Title: Drosophila melanogaster Jitterbug, isoform N (jbug) [A0A0B4KFF9]

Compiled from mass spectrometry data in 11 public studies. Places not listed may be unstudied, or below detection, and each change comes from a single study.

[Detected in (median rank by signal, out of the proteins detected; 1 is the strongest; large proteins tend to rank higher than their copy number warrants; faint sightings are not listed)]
- head  rank 590 of 5300 (3 studies, 590 to 1600)
- female reproductive tract  rank 470 of 1700 (1 study)
- whole body  rank 870 of 4900 (2 studies, 310 to 1400)
- prepupa  rank 1200 of 6900 (1 study)
- trachea  rank 420 of 700 (1 study)
- larva  rank 1600 of 5100 (2 studies, 1200 to 2000)
- testis  rank 3500 of 5700 (1 study)

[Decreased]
- P. entomophila infection (16 h) vs uninfected [dissected guts of adult female Drosophila melanogaster]: 3.8× (n=5)
- salm knockdown vs wild type [indirect flight muscles of adult Drosophila melanogaster]: 1.7× (n=2)